Proteins in the culture supernatant of wild-type human induced pluripotent stem cells (rows 1–315 of 1576)

Human induced pluripotent stem cells derived from cord blood were grown without feeder cells on Matrigel in a defined medium (TeSR-E8). The medium they had conditioned over three days was collected and cleared of debris, and its proteins were identified by mass spectrometry. These wild-type cells are the parental line for knockouts of DPY19L1 and DPY19L3, the enzymes that attach a single mannose to tryptophan residues (C-mannosylation), a modification that often supports protein secretion.

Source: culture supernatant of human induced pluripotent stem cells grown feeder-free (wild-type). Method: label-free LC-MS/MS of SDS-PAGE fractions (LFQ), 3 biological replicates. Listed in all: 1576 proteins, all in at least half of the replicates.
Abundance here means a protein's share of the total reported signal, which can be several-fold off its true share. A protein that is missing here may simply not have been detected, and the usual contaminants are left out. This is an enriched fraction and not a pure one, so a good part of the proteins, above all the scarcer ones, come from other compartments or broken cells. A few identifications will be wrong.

rank	gene_name	protein	amount (ppm)	found_in	usual_location
1	SPARC	SPARC	16000	3/3	secreted and extracellular space
2	IGFBP2	Insulin-like growth factor-binding protein 2	12000	3/3	secreted
3	ENO1	Alpha-enolase	11000	3/3	cytoplasm and cell membrane
4	ACTG1	Actin, cytoplasmic 2	11000	3/3	cytoplasm and cytoskeleton
5	APOE	Apolipoprotein E	7700	3/3	secreted and extracellular space
6	HSP90AB1	Heat shock protein HSP 90-beta	6600	3/3	cytoplasm and melanosome
7	LDHB	L-lactate dehydrogenase B chain	6300	3/3	cytoplasm and mitochondrion
8	LAMC1	Laminin subunit gamma-1	6100	3/3	secreted and extracellular space
9	GAPDH	Glyceraldehyde-3-phosphate dehydrogenase	5900	3/3	cytoplasm and cytosol
10	GSTP1	Glutathione S-transferase P	5500	3/3	cytoplasm and mitochondrion
11	LAMB1	Laminin subunit beta-1	5200	3/3	secreted and extracellular space
12	HSPA8	Heat shock cognate 71 kDa protein	5100	3/3	cytoplasm and melanosome
13	PPIA	Peptidyl-prolyl cis-trans isomerase A	5000	3/3	cytoplasm and secreted
14	ALDOA	Fructose-bisphosphate aldolase A	4900	3/3	cytoplasm and myofibril
15	FSTL1	Follistatin-related protein 1	4600	3/3	secreted
16	FLNA	Filamin A	4500	3/3	
17	TPI1	Triosephosphate isomerase	4400	3/3	cytoplasm
18	RPS27A	Ubiquitin-ribosomal protein eS31 fusion protein	4200	3/3	cytoplasm and nucleus
19	PRDX1	Peroxiredoxin-1	4100	3/3	cytoplasm and melanosome
20	VIM	Vimentin	4100	3/3	cytoplasm and cytoskeleton
21	LDHA	L-lactate dehydrogenase A chain	4000	3/3	cytoplasm
22	TKT	Transketolase	4000	3/3	
23	PFN1	Profilin-1	3600	3/3	cytoplasm and cytoskeleton
24	LAMA1	Laminin subunit alpha-1	3500	3/3	secreted and extracellular space
25	CFL1	Cofilin-1	3500	3/3	nucleus and cytoplasm
26	SERPINE1	Plasminogen activator inhibitor 1	3500	3/3	secreted
27	FN1	Fibronectin	3300	3/3	secreted and extracellular space
28	PGK1	Phosphoglycerate kinase 1	2900	3/3	cytoplasm and cytosol
29	YWHAE	14-3-3 protein epsilon	2800	3/3	nucleus and cytoplasm
30	VCL	Vinculin	2700	3/3	cell membrane and cell junction
31	TAGLN	Transgelin	2600	3/3	cytoplasm
32	CLU	Clusterin	2500	3/3	secreted and cytoplasm
33	ANXA2/ANXA2P2	Annexin A2	2500	3/3	secreted and extracellular space
34	PGAM1	Phosphoglycerate mutase 1	2400	3/3	
35	YWHAZ	14-3-3 protein zeta/delta	2300	3/3	cytoplasm and melanosome
36	NID1	Nidogen-1	2300	3/3	secreted and extracellular space
37	PCSK9	Proprotein convertase subtilisin/kexin type 9	2300	3/3	cytoplasm and secreted
38	H4C1	Histone H4	2200	3/3	nucleus and chromosome
39	GPC4	Glypican-4	2200	3/3	cell membrane and secreted
40	NME2	Nucleoside diphosphate kinase B	2100	3/3	cytoplasm and cell projection
41	SET/SETSIP	Protein SET	2100	3/3	cytoplasm and cytosol
42	TPM1	Tropomyosin alpha-1 chain	2100	3/3	cytoplasm and cytoskeleton
43	NPM1	Nucleophosmin	2000	3/3	nucleus and nucleolus
44	NCL	Nucleolin	2000	3/3	nucleus and nucleolus
45	ACTN4	Alpha-actinin-4	2000	3/3	nucleus and cytoplasm
46	PEBP1	Phosphatidylethanolamine-binding protein 1	2000	3/3	cytoplasm
47	CDH2	Cadherin-2	1900	3/3	cell membrane and sarcolemma
48	RARRES2	Retinoic acid receptor responder protein 2	1800	3/3	secreted
49	FASN	Fatty acid synthase	1800	3/3	cytoplasm and melanosome
50	EEF1A1/EEF1A1P5	Elongation factor 1-alpha 1	1700	3/3	cytoplasm and nucleus
51	DAG1	Dystroglycan 1	1700	3/3	secreted and extracellular space
52	GDI2	Rab GDP dissociation inhibitor beta	1700	3/3	cytoplasm and membrane
53	VCP	Transitional endoplasmic reticulum ATPase	1700	3/3	cytoplasm and cytosol
54	PKM	Pyruvate kinase PKM	1600	3/3	cytoplasm and nucleus
55	UCHL1	Ubiquitin carboxyl-terminal hydrolase isozyme L1	1600	3/3	cytoplasm and endoplasmic reticulum
56	VCAN	Versican core protein	1600	3/3	secreted and extracellular space
57	FBLN1	Fibulin-1	1600	3/3	secreted and extracellular space
58	TUBA1B	Tubulin alpha-1B chain	1600	3/3	cytoplasm and cytoskeleton
59	FABP5	Fatty acid-binding protein 5	1600	3/3	cytoplasm and nucleus
60	IDH1	Isocitrate dehydrogenase [NADP] cytoplasmic	1600	3/3	cytoplasm and cytosol
61	TPM3	Tropomyosin alpha-3 chain	1600	3/3	cytoplasm and cytoskeleton
62	SPP1	Osteopontin	1600	3/3	secreted
63	QSOX1	Sulfhydryl oxidase 1	1500	3/3	Golgi and secreted
64	FGF2	Fibroblast growth factor 2	1500	3/3	secreted and nucleus
65	TIMP1	Metalloproteinase inhibitor 1	1400	3/3	secreted
66	EEF2	Elongation factor 2	1400	3/3	cytoplasm and nucleus
67	APP	Amyloid-beta precursor protein	1400	3/3	cell membrane and membrane
68	PSAT1	Phosphoserine aminotransferase	1300	3/3	
69	AHCY	Adenosylhomocysteinase	1300	3/3	cytoplasm and melanosome
70	PARK7	Parkinson disease protein 7	1300	3/3	cell membrane and cytoplasm
71	COL6A1	Collagen alpha-1(VI) chain	1300	3/3	secreted and extracellular space
72	PRDX6	Peroxiredoxin-6	1300	3/3	cytoplasm and lysosome
73	H2AC18/H2AC14/H2AC20/…	Histone H2A type 2-A	1300	3/3	nucleus and chromosome
74	CCN2	CCN family member 2	1200	3/3	secreted and extracellular space
75	MDH1	Malate dehydrogenase, cytoplasmic	1200	3/3	cytoplasm and cytosol
76	CST1	Cystatin-SN	1200	3/3	secreted
77	HSP90AA1	Heat shock protein HSP 90-alpha	1100	3/3	nucleus and cytoplasm
78	PXDN	Peroxidasin homolog	1000	3/3	secreted and extracellular space
79	ACTN1	Alpha-actinin-1	1000	3/3	cytoplasm and cytoskeleton
80	DSG2	Desmoglein-2	1000	3/3	cell membrane and cell junction
81	PPIB	Peptidyl-prolyl cis-trans isomerase B	1000	3/3	virion and endoplasmic reticulum
82	SERPING1	Plasma protease C1 inhibitor	1000	3/3	secreted
83	FLNB	Filamin-B	1000	3/3	cytoplasm and cell cortex
84	RAN	GTP-binding nuclear protein Ran	950	3/3	nucleus and cytoplasm
85	CST3	Cystatin-C	940	3/3	secreted
86	TUBB2B	Tubulin beta-2B chain	920	3/3	cytoplasm and cytoskeleton
87	SERPINF1	Pigment epithelium-derived factor	920	3/3	secreted and melanosome
88	LCP1	Plastin-2	910	3/3	cytoplasm and cytoskeleton
89	PGD	6-phosphogluconate dehydrogenase, decarboxylating	910	3/3	cytoplasm
90	ANXA1	Annexin A1	910	3/3	nucleus and cytoplasm
91	NPC2	NPC intracellular cholesterol transporter 2	900	3/3	secreted and endoplasmic reticulum
92	HMGB1/HMGB1P1	High mobility group protein B1	890	3/3	nucleus and chromosome
93	ANXA5	Annexin A5	890	3/3	
94	COL1A1	Collagen alpha-1(I) chain	890	3/3	secreted and extracellular space
95	HNRNPA1	Heterogeneous nuclear ribonucleoprotein A1	870	3/3	nucleus and cytoplasm
96	RPSA	Small ribosomal subunit protein uS2	870	3/3	cell membrane and cytoplasm
97	CYCS	Cytochrome c	860	3/3	mitochondrion
98	EEF1G	Elongation factor 1-gamma	850	3/3	
99	LGALS3BP	Galectin-3-binding protein	850	3/3	secreted and extracellular space
100	STMN1	Stathmin	850	3/3	cytoplasm and cytoskeleton
101	MIF	Macrophage migration inhibitory factor	840	3/3	secreted and cytoplasm
102	SERPINE2	Glia-derived nexin	840	3/3	secreted and extracellular space
103	PRDX2	Peroxiredoxin-2	820	3/3	cytoplasm
104	PSMB5	Proteasome subunit beta type-5	820	3/3	cytoplasm and nucleus
105	OLFML3	Olfactomedin-like protein 3	810	3/3	secreted
106	RPS28	Small ribosomal subunit protein eS28	800	3/3	cytoplasm and cytosol
107	CLSTN1	Calsyntenin-1	800	3/3	postsynaptic cell membrane and endoplasmic reticulum
108	TPM4	Tropomyosin alpha-4 chain	790	3/3	cytoplasm and cytoskeleton
109	SPTAN1	Spectrin alpha chain, non-erythrocytic 1	790	3/3	cytoplasm and cytoskeleton
110	RPLP0	Large ribosomal subunit protein uL10	780	3/3	nucleus and cytoplasm
111	B4DVJ0	Glucose-6-phosphate isomerase	780	3/3	
112	ACTC1/ACTA1/ACTG2/…	Actin, alpha cardiac muscle 1	770	3/3	cytoplasm and cytoskeleton
113	MSN	Moesin	760	3/3	cell membrane and cytoplasm
114	MFGE8	Lactadherin	740	3/3	membrane and secreted
115	SERPINA5	Plasma serine protease inhibitor	740	3/3	secreted and extracellular space
116	H2BC21/H2BC3/H2BC17/…	Histone H2B type 2-E	720	3/3	nucleus and chromosome
117	TALDO1	Transaldolase	700	3/3	nucleus and cytoplasm
118	TAGLN2	Transgelin-2	700	3/3	
119	RPS16	Small ribosomal subunit protein uS9	700	3/3	cytoplasm and nucleus
120	ILF2	Interleukin enhancer-binding factor 2	700	3/3	nucleus and nucleolus
121	SFRP2	Secreted frizzled-related protein 2	690	3/3	secreted
122	HNRNPA2B1	Heterogeneous nuclear ribonucleoproteins A2/B1	690	3/3	nucleus and nucleoplasm
123	THBS1	Thrombospondin-1	690	3/3	secreted and cell surface
124	PLTP	Phospholipid transfer protein	680	3/3	secreted and nucleus
125	TBCA	Tubulin-specific chaperone A	640	3/3	cytoplasm and cytoskeleton
126	RBMX	RNA-binding motif protein, X chromosome	640	3/3	nucleus
127	SERPINB9	Serpin B9	640	3/3	cytoplasm
128	UBE2N/UBE2NL	Ubiquitin-conjugating enzyme E2 N	640	3/3	nucleus and cytoplasm
129	MMP2	72 kDa type IV collagenase	640	3/3	secreted and extracellular space
130	HSPA4	Heat shock 70 kDa protein 4	640	3/3	cytoplasm
131	HNRNPD	Heterogeneous nuclear ribonucleoprotein D0	630	3/3	nucleus and cytoplasm
132	MYH9	Myosin-9	630	3/3	cytoplasm and cytoskeleton
133	B2M	Beta-2-microglobulin	630	2/3	secreted and cell surface
134	RACK1	Small ribosomal subunit protein RACK1	620	3/3	cell membrane and cytoplasm
135	YWHAB	14-3-3 protein beta/alpha	610	3/3	cytoplasm and melanosome
136	FAM3C	Protein FAM3C	600	3/3	secreted and cytoplasmic vesicle
137	YWHAQ	14-3-3 protein theta	600	3/3	cytoplasm
138	ALDOC	Fructose-bisphosphate aldolase C	600	3/3	
139	UGP2	UTP--glucose-1-phosphate uridylyltransferase	600	3/3	cytoplasm
140	SUMO2	Small ubiquitin-related modifier 2	590	3/3	nucleus and pml body
141	RPS21	Small ribosomal subunit protein eS21	590	2/3	cytoplasm and cytosol
142	TIMP2	Metalloproteinase inhibitor 2	580	3/3	secreted
143	PA2G4	Proliferation-associated protein 2G4	570	3/3	cytoplasm and nucleus
144	RPS3	Small ribosomal subunit protein uS3	560	3/3	cytoplasm and nucleus
145	PAICS	Bifunctional phosphoribosylaminoimidazole carboxylase/phosphoribosylaminoimidazole succinocarboxamide synthetase	560	3/3	
146	H3C1/H3-3A	Histone H3.1	560	3/3	nucleus and chromosome
147	SLC3A2	Amino acid transporter heavy chain SLC3A2	560	3/3	apical cell membrane and cell membrane
148	SCG3	Secretogranin-3	550	3/3	cytoplasmic vesicle and secretory vesicle
149	FLNC	Filamin-C	550	3/3	cytoplasm and membrane
150	PSMA7	Proteasome subunit alpha type-7	550	3/3	cytoplasm and nucleus
151	AIF1L	Allograft inflammatory factor 1-like	550	3/3	cytoplasm and cytoskeleton
152	HMGA1	High mobility group protein HMG-I/HMG-Y	540	3/3	nucleus and chromosome
153	RPS20	Small ribosomal subunit protein uS10	540	3/3	cytoplasm
154	CRIPTO/CRIPTO3	Protein Cripto	530	3/3	cell membrane and secreted
155	EZR	Ezrin	530	3/3	apical cell membrane and cell projection
156	AGRN	Agrin	510	3/3	secreted and extracellular space
157	CFI	Complement factor I	500	3/3	secreted and extracellular space
158	DPYSL3	Dihydropyrimidinase-related protein 3	500	3/3	cytoplasm and cell projection
159	CTSV	Cathepsin L2	490	3/3	lysosome
160	FKBP4	Peptidyl-prolyl cis-trans isomerase FKBP4	490	3/3	cytoplasm and cytosol
161	SPTBN1	Spectrin beta chain, non-erythrocytic 1	490	3/3	cytoplasm and cytoskeleton
162	HNRNPK	Heterogeneous nuclear ribonucleoprotein K	490	3/3	cytoplasm and nucleus
163	LEFTY2	Left-right determination factor 2	480	3/3	secreted
164	LMNB1	Lamin-B1	480	3/3	nucleus
165	PTBP1	Polypyrimidine tract-binding protein 1	480	3/3	nucleus
166	ACAT2	Acetyl-CoA acetyltransferase, cytosolic	480	3/3	cytoplasm and cytosol
167	LMNA	Prelamin-A/C	470	3/3	nucleus and nucleoplasm
168	RPS19	Small ribosomal subunit protein eS19	470	3/3	cytoplasm and nucleus
169	RCC2	Protein RCC2	470	3/3	nucleus and nucleolus
170	CLIC1	Chloride intracellular channel protein 1	470	3/3	nucleus and cytoplasm
171	PICALM	Phosphatidylinositol-binding clathrin assembly protein	460	2/3	cell membrane and membrane
172	IGFBP7	Insulin-like growth factor-binding protein 7	460	3/3	secreted
173	TXN	Thioredoxin	460	3/3	nucleus and cytoplasm
174	PTPRZ1	Receptor-type tyrosine-protein phosphatase zeta	460	3/3	cell membrane and secreted
175	RPS12	Small ribosomal subunit protein eS12	460	3/3	cytoplasm and nucleus
176	COL1A2	Collagen alpha-2(I) chain	460	3/3	secreted and extracellular space
177	YWHAG	14-3-3 protein gamma	460	3/3	cytoplasm and cytosol
178	PSMA6	Proteasome subunit alpha type-6	450	3/3	cytoplasm and nucleus
179	CHGA	Chromogranin-A	450	3/3	secreted and cytoplasmic vesicle
180	ARHGDIA	Rho GDP-dissociation inhibitor 1	440	3/3	cytoplasm
181	UBA1	Ubiquitin-like modifier-activating enzyme 1	440	3/3	cytoplasm and mitochondrion
182	HSPG2	Basement membrane-specific heparan sulfate proteoglycan core protein	430	3/3	secreted and extracellular space
183	MAPRE1	Microtubule-associated protein RP/EB family member 1	430	3/3	cytoplasm and cytoskeleton
184	IPO5	Importin-5	420	3/3	cytoplasm and nucleus
185	FKBP1A	Peptidyl-prolyl cis-trans isomerase FKBP1A	420	2/3	cytoplasm and cytosol
186	PODXL	Podocalyxin	420	3/3	apical cell membrane and cell projection
187	EEF1D	Elongation factor 1-delta	410	3/3	nucleus
188	GOT1	Aspartate aminotransferase, cytoplasmic	410	3/3	cytoplasm
189	KPNB1	Importin subunit beta-1	410	3/3	cytoplasm and nucleus
190	PABPC1	Polyadenylate-binding protein 1	410	3/3	cytoplasm and stress granule
191	CSTB	Cystatin-B	410	2/3	cytoplasm and nucleus
192	PCNA	Proliferating cell nuclear antigen	410	3/3	nucleus
193	APEX1	DNA repair nuclease/redox regulator APEX1	400	3/3	nucleus and nucleolus
194	PRMT1	Protein arginine N-methyltransferase 1	400	3/3	nucleus and nucleoplasm
195	XRN2	5'-3' exoribonuclease 2	400	3/3	nucleus and nucleolus
196	PNP	Purine nucleoside phosphorylase	390	3/3	cytoplasm
197	COL12A1	Collagen alpha-1(XII) chain	390	3/3	secreted and extracellular space
198	IGFBP4	Insulin-like growth factor-binding protein 4	390	3/3	secreted
199	CCT8	T-complex protein 1 subunit theta	390	3/3	cytoplasm and cytoskeleton
200	PARP1	Poly [ADP-ribose] polymerase 1	390	3/3	chromosome and nucleus
201	STC2	Stanniocalcin-2	380	3/3	secreted
202	CAP1	Adenylyl cyclase-associated protein 1	380	3/3	cell membrane
203	MFAP2	Microfibrillar-associated protein 2	380	3/3	secreted and extracellular space
204	NASP	Nuclear autoantigenic sperm protein	380	3/3	cytoplasm and nucleus
205	RPS8	Small ribosomal subunit protein eS8	380	3/3	cytoplasm and membrane
206	EIF5A/EIF5AL1/EIF5A2	Eukaryotic translation initiation factor 5A-1	380	3/3	cytoplasm and nucleus
207	PSMB1	Proteasome subunit beta type-1	380	3/3	cytoplasm and nucleus
208	UBE2L3/UBE2L5	Ubiquitin-conjugating enzyme E2 L3	380	3/3	nucleus and cytoplasm
209	BSG	Basigin	370	3/3	melanosome and cell membrane
210	MDH2	Malate dehydrogenase, mitochondrial	370	3/3	mitochondrion
211	PSMA2	Proteasome subunit alpha type-2	370	3/3	cytoplasm and nucleus
212	FSCN1	Fascin	360	3/3	cytoplasm and cytosol
213	SNRPD3	Small nuclear ribonucleoprotein Sm D3	360	3/3	cytoplasm and cytosol
214	SFN	14-3-3 protein sigma	360	3/3	cytoplasm and nucleus
215	PLS3	Plastin-3	360	3/3	cytoplasm
216	DUT	Deoxyuridine 5'-triphosphate nucleotidohydrolase, mitochondrial	350	3/3	nucleus and mitochondrion
217	CKB	Creatine kinase B-type	350	3/3	cytoplasm and cytosol
218	NPEPPS	Puromycin-sensitive aminopeptidase	350	3/3	cytoplasm and cytosol
219	RPL12	Large ribosomal subunit protein uL11	350	3/3	cytoplasm
220	ERH	Enhancer of rudimentary homolog	350	3/3	nucleus
221	DPYSL2	Dihydropyrimidinase-related protein 2	350	3/3	cytoplasm and cytosol
222	YWHAH	14-3-3 protein eta	350	3/3	
223	CCT3	T-complex protein 1 subunit gamma	350	3/3	cytoplasm
224	RPL10A	Large ribosomal subunit protein uL1	350	3/3	cytoplasm
225	MYL6	Myosin light polypeptide 6	340	3/3	
226	HSPE1	10 kDa heat shock protein, mitochondrial	340	2/3	mitochondrion
227	EIF4A1	Eukaryotic initiation factor 4A-I	340	3/3	cytoplasm and perinuclear region
228	ILF3	Interleukin enhancer-binding factor 3	340	3/3	nucleus and nucleolus
229	KRT8	Keratin, type II cytoskeletal 8	330	3/3	cytoplasm and nucleus
230	TPT1	Translationally-controlled tumor protein	330	3/3	cytoplasm
231	IQGAP1	Ras GTPase-activating-like protein IQGAP1	330	3/3	cell membrane and nucleus
232	PSMA5	Proteasome subunit alpha type-5	330	3/3	cytoplasm and nucleus
233	PCBP1	Poly(rC)-binding protein 1	320	3/3	nucleus and cytoplasm
234	RAB11B/RAB11A	Ras-related protein Rab-11B	320	3/3	recycling endosome membrane and cytoplasmic vesicle
235	ADAM10	Disintegrin and metalloproteinase domain-containing protein 10	320	3/3	cell membrane and Golgi
236	HNRNPC	Heterogeneous nuclear ribonucleoproteins C1/C2	310	3/3	nucleus
237	PSMB6	Proteasome subunit beta type-6	310	3/3	cytoplasm and nucleus
238	UBE2V1	Ubiquitin-conjugating enzyme E2 variant 1	310	3/3	nucleus
239	IGK@	IGK@ protein	310	3/3	
240	PSMA4	Proteasome subunit alpha type-4	310	3/3	cytoplasm and nucleus
241	XRCC5	X-ray repair cross-complementing protein 5	310	3/3	nucleus and nucleolus
242	CCT4	T-complex protein 1 subunit delta	310	3/3	cytoplasm and melanosome
243	RPS4X	Small ribosomal subunit protein eS4, X isoform	310	3/3	cytoplasm and nucleus
244	PSMA3	Proteasome subunit alpha type-3	300	3/3	cytoplasm and nucleus
245	CAPZA1	F-actin-capping protein subunit alpha-1	300	3/3	cytoplasm and cytoskeleton
246	CAND1	Cullin-associated NEDD8-dissociated protein 1	300	3/3	cytoplasm and nucleus
247	FRAS1	Extracellular matrix organizing protein FRAS1	300	3/3	cell membrane
248	PCOLCE	Procollagen C-endopeptidase enhancer 1	300	3/3	secreted
249	PCBP2	Poly(rC)-binding protein 2	300	3/3	nucleus and cytoplasm
250	HNRNPAB	Heterogeneous nuclear ribonucleoprotein A/B	300	3/3	nucleus and cytoplasm
251	PDLIM1	PDZ and LIM domain protein 1	300	3/3	cytoplasm and cytoskeleton
252	COL1A1		300	3/3	
253	HNRNPH1	Heterogeneous nuclear ribonucleoprotein H	290	3/3	nucleus and nucleoplasm
254	FUBP1	Far upstream element-binding protein 1	290	3/3	nucleus
255	ATP6AP2	Renin receptor	290	3/3	endoplasmic reticulum and lysosome
256	PSMA1	Proteasome subunit alpha type-1	290	3/3	cytoplasm and nucleus
257	PDIA3	Protein disulfide-isomerase A3	290	3/3	endoplasmic reticulum and melanosome
258	CBX3	Chromobox protein homolog 3	290	3/3	nucleus
259	ADSS2	Adenylosuccinate synthetase isozyme 2	290	3/3	cytoplasm and mitochondrion
260	CCT2	T-complex protein 1 subunit beta	280	3/3	cytoplasm
261	STIP1	Stress-induced-phosphoprotein 1	280	3/3	cytoplasm and nucleus
262	SEMA6A	Semaphorin-6A	280	3/3	cell membrane
263	PLAU	Urokinase-type plasminogen activator	280	3/3	secreted
264	SOD1	Superoxide dismutase [Cu-Zn]	270	3/3	cytoplasm and nucleus
265	KPNA2	Importin subunit alpha-1	270	3/3	cytoplasm and nucleus
266	SNRPD2	Small nuclear ribonucleoprotein Sm D2	270	3/3	cytoplasm and cytosol
267	HSPA5	Endoplasmic reticulum chaperone BiP	270	3/3	endoplasmic reticulum and melanosome
268	CTSC	Dipeptidyl peptidase 1	270	3/3	lysosome
269	G3BP1	Ras GTPase-activating protein-binding protein 1	270	3/3	cytoplasm and cytosol
270	CACYBP	Calcyclin-binding protein	270	3/3	nucleus and cytoplasm
271	WDR1	WD repeat-containing protein 1	270	3/3	cytoplasm and cytoskeleton
272	CDH3	Cadherin-3	270	3/3	cell membrane
273	TUBB4B/TUBB4A	Tubulin beta-4B chain	270	3/3	cytoplasm and cytoskeleton
274	ANXA6	Annexin A6	260	2/3	cytoplasm and melanosome
275	STMN2	Stathmin-2	260	3/3	cytoplasm and perinuclear region
276	CSE1L	Exportin-2	260	3/3	cytoplasm and nucleus
277	B2RDX5	threonine--tRNA ligase	260	3/3	
278	RPS3A	Small ribosomal subunit protein eS1	260	3/3	cytoplasm and nucleus
279	RPS2	Small ribosomal subunit protein uS5	260	3/3	cytoplasm and nucleus
280	RPS18	Small ribosomal subunit protein uS13	260	3/3	cytoplasm
281	RPS5	Small ribosomal subunit protein uS7	250	3/3	cytoplasm and nucleus
282	NUDC	Nuclear migration protein nudC	250	3/3	cytoplasm and cytoskeleton
283	CRABP1	Cellular retinoic acid-binding protein 1	250	3/3	cytoplasm
284	RPL30	Large ribosomal subunit protein eL30	250	3/3	cytoplasm
285	ST13/ST13P4	Hsc70-interacting protein	240	3/3	cytoplasm
286	XRCC6	X-ray repair cross-complementing protein 6	240	3/3	nucleus and chromosome
287	IGFBPL1	Insulin-like growth factor-binding protein-like 1	240	3/3	secreted
288	NUDT21	Cleavage and polyadenylation specificity factor subunit 5	240	3/3	nucleus and cytoplasm
289	PSME3	Proteasome activator complex subunit 3	240	3/3	nucleus and cytoplasm
290	DDT/DDTL	D-dopachrome decarboxylase	240	2/3	cytoplasm
291	CSH1/CSH2	Chorionic somatomammotropin hormone 1	240	2/3	secreted
292	COTL1	Coactosin-like protein	240	3/3	cytoplasm and cytoskeleton
293	YBX1	Y-box-binding protein 1	240	3/3	cytoplasm and nucleus
294	LAMA5	Laminin subunit alpha-5	240	3/3	secreted and extracellular space
295	PCMT1	Protein-L-isoaspartate(D-aspartate) O-methyltransferase	240	3/3	cytoplasm and cytosol
296	HSPD1	60 kDa heat shock protein, mitochondrial	230	3/3	mitochondrion
297	CLTC	Clathrin heavy chain 1	230	3/3	cytoplasmic vesicle membrane and membrane
298	SEPHS1	Selenide, water dikinase 1	230	3/3	cell membrane and nucleus
299	GM2A	Ganglioside GM2 activator	230	3/3	lysosome
300	FBN2	Fibrillin-2	230	3/3	secreted and extracellular space
301	DBI	Acyl-CoA-binding protein	230	2/3	endoplasmic reticulum and Golgi
302	CALD1	Caldesmon	230	3/3	cytoplasm and cytoskeleton
303	GOT2	Aspartate aminotransferase, mitochondrial	230	3/3	mitochondrion and cell membrane
304	LTA4H	Leukotriene A-4 hydrolase	230	3/3	cytoplasm
305	SDCBP	Syntenin-1	230	3/3	cell junction and focal adhesion
306	ATP1A1	Sodium/potassium-transporting ATPase subunit alpha-1	230	3/3	cell membrane and basolateral cell membrane
307	SDF4	45 kDa calcium-binding protein	220	3/3	Golgi and cytoplasm
308	TCP1	T-complex protein 1 subunit alpha	220	3/3	cytoplasm and cytosol
309	RPS7	Small ribosomal subunit protein eS7	220	3/3	cytoplasm and cytoskeleton
310	MYL12B	Myosin regulatory light chain 12B	220	3/3	
311	RPS25	Small ribosomal subunit protein eS25	220	3/3	cytoplasm
312	VGF	Neurosecretory protein VGF	220	3/3	secreted and cytoplasmic vesicle
313	FDPS	Farnesyl pyrophosphate synthase	220	3/3	cytoplasm
314	RPS14	Small ribosomal subunit protein uS11	220	3/3	cytoplasm and nucleus
315	CALU	Calumenin	220	3/3	endoplasmic reticulum and Golgi

Classic secreted and matrix proteins such as SPARC, IGFBP2, apolipoprotein E, follistatin-related protein 1, PCSK9 and plasminogen activator inhibitor 1 sit near the top. They appear alongside many abundant cytoplasmic proteins, including glycolytic enzymes, actin and heat shock proteins, which probably come from cells that died or leaked during culture. Laminin-111 chains and nidogen-1 are major components of the Matrigel coating, so part of their signal may come from the coating and not from secretion by the cells. Values are each protein's share of the total signal, not absolute amounts. The three replicates are independent cultures of a single cell line from one donor.